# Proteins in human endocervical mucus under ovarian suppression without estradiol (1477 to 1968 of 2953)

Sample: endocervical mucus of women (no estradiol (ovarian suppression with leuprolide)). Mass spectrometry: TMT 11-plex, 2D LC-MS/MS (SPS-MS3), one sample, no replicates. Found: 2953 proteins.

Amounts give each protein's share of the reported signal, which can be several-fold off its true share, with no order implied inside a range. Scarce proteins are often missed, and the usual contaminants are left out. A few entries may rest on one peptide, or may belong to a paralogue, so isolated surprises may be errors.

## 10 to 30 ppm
- ABCF1
- ABHD10
- ACOT9
- ACP1
- ACP3
- ACSL1
- ACSL4
- ADSL
- AGR3
- AHSA1
- AIMP1
- AIP
- AK1
- AKR7L
- ALDH4A1
- ALDH6A1
- ALPL
- AMPD2
- ANKFY1
- ANO10
- AP1M2
- AP2A2
- APBB1IP
- AQP5
- ARFIP1
- ARHGAP27
- ARHGAP32
- ARL3
- ATP13A1
- ATP1B3
- ATP2A3
- ATP5F1E
- ATP6AP1
- ATP6AP2
- ATP6V0C
- ATP6V1D
- ATRX
- BAG3
- BAG6
- BIN2
- BUB3
- C1S
- CAMK2D
- CARS1
- CBFB
- CCDC22
- CD5L
- CHMP1A
- CHMP2A
- CHMP5
- CLIP1
- CLN5
- CLPTM1
- CMPK1
- COL12A1
- COPS3
- COPS5
- COPS6
- CORO7
- CPD
- CRIP2
- CRYM
- CTBS
- CTNND1
- CTPS1
- CTSV
- CUL1
- CXCL1
- CYP4F3
- DAD1
- DAG1
- DCXR
- DDX6
- DENR
- DHRS1
- DHRS7
- DNAJB11
- DNM1L
- DNPEP
- DOCK2
- DPP7
- DPYSL3
- DRG2
- DST
- DUSP3
- DYNC1I2
- DYSF
- ECI1
- ECPAS
- EEA1
- EIF1AX
- EIF2S2
- EIF3D
- EIF3M
- ELAVL1
- ELMO1
- EML4
- ENOPH1
- ETHE1
- EXOC3
- FABP4
- FNBP1
- FSTL1
- G3BP1
- GALK1
- GALNS
- GALNT1
- GALNT3
- GAN
- GMPPB
- GMPR2
- GNB2
- GNG2
- GPC1
- GPS1
- GPX3
- GSTA5
- H6PD
- HEBP2
- HLA-DRB1
- HMOX2
- HNRNPAB
- HNRNPH1
- HNRNPH3
- IDH3A
- IDH3B
- IGFBP2
- IGHV1-2
- IGKV3D-15
- IL18
- IL36A
- IMPDH2
- ISOC1
- ITGB4
- KHDRBS1
- KLK13
- LAMA5
- LAMC1
- LAMTOR1
- LANCL1
- LANCL2
- LLGL2
- LRP1
- LRPAP1
- LSM2
- LSM8
- LZIC
- MAB21L4
- MACF1
- MAP4
- MAPRE3
- MCTS1
- MET
- MIA3
- MICU1
- MOB4
- MTMR9
- MYO18A
- MYO1E
- NAP1L1
- NAPG
- NCSTN
- NDRG1
- NDUFA10
- NDUFS3
- NIPSNAP2
- NME3
- NMRAL1
- NPC1
- NPLOC4
- NPTN
- NSFL1C
- OAT
- OGT
- PABPC4
- PBDC1
- PCYT2
- PDHB
- PDLIM5
- PEA15
- PEX11B
- PFDN5
- PFKFB2
- PFN2
- PGP
- PI3
- PIP4K2A
- PITRM1
- PLCD1
- PLOD1
- PLPBP
- PLXNB2
- PNPT1
- POR
- PPIL1
- PPME1
- PPP3R1
- PPP6C
- PRKAG1
- PRXL2A
- PSMD10
- PSMD14
- PSMD4
- PSPC1
- PTPN12
- PTPRJ
- PTX3
- PURA
- PURB
- RAB11B
- RAB4B
- RANBP1
- RANBP2
- RAP2B
- RHOB
- RIGI
- RNASEL
- ROCK1
- RPL26
- RPL35
- RPL36
- RPL37A
- RPL38
- RPS14
- RPS21
- RRAGC
- RRM2B
- RSU1
- RTCA
- RUFY1
- SAE1
- SAMM50
- SDHA
- SEC11A
- SEC23A
- SEPTIN11
- SEPTIN8
- SERPINB7
- SF3A3
- SF3B1
- SFRP2
- SGPL1
- SH3BP1
- SH3GL1
- SH3KBP1
- SHTN1
- SLC25A13
- SLC25A20
- SNRPD3
- SNRPE
- SNX1
- SNX18
- SPARC
- SPTBN2
- SRM
- SRP54
- SRP68
- SRPRA
- SRSF2
- SRSF3
- SRSF4
- SSBP1
- STAT3
- STIM1
- STK38
- STOML2
- STX12
- SUCLA2
- SUGT1
- SULT1A2
- SYNGR2
- TCERG1
- TCIRG1
- TECR
- TIMP2
- TJP2
- TMA7
- TMEM33
- TMOD2
- TNFAIP8
- TOLLIP
- TOM1L2
- TRAPPC3
- TRIM16
- TST
- TXNDC17
- UBA2
- UBA3
- UBA5
- UBE2K
- UBL3
- UBQLN1
- UCHL3
- UFD1
- USP7
- VAV1
- VBP1
- VNN1
- VNN2
- VPS36
- WASHC4
- WDFY1

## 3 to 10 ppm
- AAMDC
- ABI1
- ABR
- ACADSB
- ACBD3
- ACYP1
- ADPRS
- AHNAK2
- AIF1L
- ALDH3B1
- ANXA8L1
- ARHGEF1
- ARRDC1
- ATAD3A
- ATOX1
- BAX
- BGN
- CAPNS2
- CARHSP1
- CDH13
- CHID1
- CHMP3
- CIB1
- CIRBP
- COG4
- COL17A1
- COL5A1
- COMMD8
- CRISP2
- CRKL
- CTH
- CYB5A
- CYB5B
- DAZAP1
- DBT
- DCTN4
- DDX5
- DEK
- DHCR7
- DIP2B
- DNASE2
- DOP1B
- ECHDC1
- EDF1
- EIF2B1
- EIF3I
- EIF4B
- EIF4H
- EMC1
- ENAM
- ENSA
- EPCAM
- EXOC1
- EXOC2
- FAM162A
- FAM83H
- FKBP5
- FUBP1
- FUCA2
- G3BP2
- GALK2
- GBP1
- GBP7
- GET3
- GFUS
- GNAI3
- GOPC
- GRN
- GRPEL1
- GSTM3
- H3BN98 40S ribosomal protein S15a
- HMGCL
- HMGCS1
- HNRNPUL1
- HSD17B14
- HSDL2
- IGFBP4
- IGFBP7
- IGKV1-39
- IGLV3-9
- IL1RAP
- IMPA1
- IPO9
- KIF13B
- KPNA3
- LNPEP
- LRRC47
- LSS
- LZTFL1
- MACROH2A2
- MAP1B
- MAP2K2
- MAPK9
- MGAT5
- MGST3
- MMS19
- MRPL12
- MTCH1
- MYCBP
- NAP1L4
- NDRG2
- NECAP2
- NEK9
- NHLRC2
- NMT1
- NOP58
- NSDHL
- NUP93
- PAFAH1B3
- PBLD
- PCK2
- PDCD4
- PDE12
- PDLIM1
- PGM2L1
- PGRMC1
- PIGT
- PKP2
- PLAUR
- PLCB3
- PLIN3
- PLSCR1
- PLXNB1
- PML
- PMPCB
- PPIG
- PPM1G
- PRKAR1A
- PRKCA
- PRPF19
- PRPS2
- PSMB9
- PSMD9
- PTPN23
- PXN
- QPCT
- RAB3GAP2
- RAB5A
- RAE1
- RBMX
- RETSAT
- RIDA
- RPE
- RPL22
- RPS15A
- S100A13
- S100B
- SCGB1D2
- SDR16C5
- SEC14L2
- SEC62
- SEC63
- SEPTIN5
- SERPINB2
- SH3BGRL2
- SIRT2
- SLC25A10
- SNU13
- SNX12
- SNX27
- SORBS2
- SPTLC1
- STAG2
- STARD10
- STC1
- STK3
- STK4
- STX4
- SUN2
- SYTL4
- TJP3
- TMX1
- TNPO2
- TOMM40
- TOP2B
- TPD52
- TTC38
- TUBA1C
- TXNDC12
- UBLCP1
- UFC1
- UFM1
- UQCRFS1
- VILL
- VPS33B
- VPS37B
- VPS4A
- WDR77
- WFS1
- ZNF185